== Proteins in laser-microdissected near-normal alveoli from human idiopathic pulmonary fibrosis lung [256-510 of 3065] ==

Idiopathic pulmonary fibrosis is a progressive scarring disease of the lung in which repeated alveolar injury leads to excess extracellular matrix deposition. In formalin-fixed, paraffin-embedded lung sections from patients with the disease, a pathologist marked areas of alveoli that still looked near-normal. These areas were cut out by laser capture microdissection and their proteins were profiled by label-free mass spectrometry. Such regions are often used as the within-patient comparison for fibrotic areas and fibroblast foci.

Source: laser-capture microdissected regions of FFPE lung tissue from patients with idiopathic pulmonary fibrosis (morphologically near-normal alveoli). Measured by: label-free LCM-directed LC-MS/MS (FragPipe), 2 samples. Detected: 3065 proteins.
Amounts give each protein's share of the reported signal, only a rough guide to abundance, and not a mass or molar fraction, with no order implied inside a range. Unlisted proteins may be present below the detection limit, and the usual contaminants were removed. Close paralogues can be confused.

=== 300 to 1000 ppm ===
gene	accession
AK1	P00568
APOE	P02649
ARPC4	P59998
ATP5F1D	P30049
CAPZB	P47756
COX4I1	P13073
COX5A	P20674
EZR	P15311
FBLN5	Q9UBX5
FBN1	P35555
GANAB	Q14697
GLUD1	P00367
GNG12	Q9UBI6
HNRNPM	P52272
IDH1	O75874
IGKV2-30	P06310
LAMA5	O15230
LAP3	P28838
LMNB2	Q03252
LTA4H	P09960
MYL12B	O14950
NME1	P15531
NONO	Q15233
PDLIM1	O00151
PGD	P52209
PIGR	P01833
PPA1	Q15181
PSMA4	P25789
PSME1	Q06323
RAB11B	Q15907
RPL19	P84098
RPL21	P46778
RPL23	P62829
RPL23A	P62750
RPL29	P47914
RPL34	P49207
RPL35A	P18077
RPS19	P39019
RPS2	P15880
RPS26	P62854
RPS3	P23396
RPS4X	P62701
RPS9	P46781
S100A10	P60903
SAMHD1	Q9Y3Z3
SRI	P30626
SRSF3	P84103
STOM	P27105
TGFBI	Q15582
TPP1	O14773
TXN	P10599

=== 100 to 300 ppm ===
gene name	protein id
ACAA2	P42765
ACAT1	P24752
ACO2	Q99798
ADH5	P11766
ADIRF	Q15847
AGER	Q15109
AGR2	O95994
AGR3	Q8TD06
AGRN	O00468
AHCY	P23526
AHSG	P02765
AKR1A1	P14550
AKR1B1	P15121
ALDH9A1	P49189
ANXA4	P09525
APOA2	P02652
APOA4	P06727
APOC3	P02656
ARF4	P18085
ARHGDIA	P52565
ARHGDIB	P52566
ARL6IP5	O75915
ARPC1B	O15143
ARPC2	O15144
ARPC3	O15145
ASAH1	Q13510
ATP13A1	Q9HD20
ATP1A1	P05023
ATP2A2	P16615
ATP5F1E	P56381
ATP5PF	P18859
ATP5PO	P48047
ATP6V1A	P38606
ATP6V1B2	P21281
BPIFB1	Q8TDL5
C4B	P0C0L5
CA2	P00918
CALR	P27797
CAP1	Q01518
CAPN1	P07384
CAPNS1	P04632
CAPS	Q13938
CAPZA2	P47755
CAST	P20810
CAVIN3	Q969G5
CBR1	P16152
CCT2	P78371
CCT3	P49368
CCT4	P50991
CCT8	P50990
CD44	P16070
CDC42	P60953
CES1	P23141
CKAP4	Q07065
CKB	P12277
CLTB	P09497
CNN2	Q99439
COL12A1	Q99715
COL18A1	P39060
COL6A6	A6NMZ7
COMT	P21964
COTL1	Q14019
CRIP1	P50238
CS	O75390
CTNNA1	P35221
CTSG	P08311
CTSZ	Q9UBR2
CYB5R3	P00387
DDAH2	O95865
DEFA1	P59665
DLD	P09622
DYNLL1	P63167
EEF1G	P26641
EIF2B1	Q14232
ELAVL1	Q15717
F13A1	P00488
FHOD1	Q9Y613
FKBP1A	P62942
FLNB	O75369
FSCN1	Q16658
FTH1	P02794
GATD3B	A0A0B4J2D5
GMFG	O60234
GNB2	P62879
GPI	P06744
GPNMB	Q14956
GSTO1	P78417
H2AZ1	P0C0S5
HADHA	P40939
HADHB	P55084
HBG1	P69891
HINT1	P49773
HMGB2	P26583
HNRNPA3	P51991
HNRNPH1	P31943
HNRNPH3	P31942
HNRNPL	P14866
HNRNPU	Q00839
HP1BP3	Q5SSJ5
HSD17B4	P51659
HSPA9	P38646
HSPB6	O14558
HSPE1	P61604
IGKV3-20	P01619
ILF2	Q12905
ILK	Q13418
ITGB1	P05556
KCTD12	Q96CX2
KHDRBS1	Q07666
KNG1	P01042
LAMP1	P11279
LMNB1	P20700
LPP	Q93052
LTBP2	Q14767
MACROH2A1	O75367
MAOB	P27338
MAP4	P27816
MDH1	P40925
MVP	Q14764
MYL9	P24844
MYLK	Q15746
NAPSA	O96009
ORM1	P02763
PABPC1	P11940
PALLD	Q8WX93
PCBP2	Q15366
PDIA4	P13667
PDIA6	Q15084
PDLIM2	Q96JY6
PGAM1	P18669
PGRMC1	O00264
PHB2	Q99623
PLG	P00747
PLS3	P13797
PPL	O60437
PPM1G	O15355
PSMA1	P25786
PSMA5	P28066
PSMC1	P62191
PTMS	P20962
PTPRC	P08575
RAB1A	P62820
RAB7A	P51149
RACK1	P63244
RALY	Q9UKM9
RBMX	P38159
RPL10A	P62906
RPL12	P30050
RPL13A	P40429
RPL15	P61313
RPL18	Q07020
RPL24	P83731
RPL26	P61254
RPL3	P39023
RPL30	P62888
RPL36	Q9Y3U8
RPL7	P18124
RPLP0	P05388
RPS10	P46783
RPS12	P25398
RPS13	P62277
RPS15A	P62244
RPS23	P62266
RPS28	P62857
RPS3A	P61247
RPS5	P46782
RPS8	P62241
RRBP1	Q9P2E9
RTN4	Q9NQC3
SCGB1A1	P11684
SEC31A	O94979
SEPTIN7	Q16181
SEPTIN9	Q9UHD8
SERPINC1	P01008
SERPING1	P05155
SERPINH1	P50454
SET	Q01105
SH3BGRL	O75368
SLC4A1	P02730
SNRPD3	P62318
SRSF1	Q07955
SRSF6	Q13247
SRSF7	Q16629
SSBP1	Q04837
SUB1	P53999
SUMO2	P61956
SYNCRIP	O60506
TALDO1	P37837
TIMP3	P35625
TMED10	P49755
TMT1A	Q9H8H3
TNC	P24821
TNXB	P22105
TPPP3	Q9BW30
TTR	P02766
TXNDC5	Q8NBS9
UBA1	P22314
UBE2N	P61088
UFM1	P61960
VWF	P04275
WDR1	O75083
XRCC5	P13010
YWHAQ	P27348
ZYX	Q15942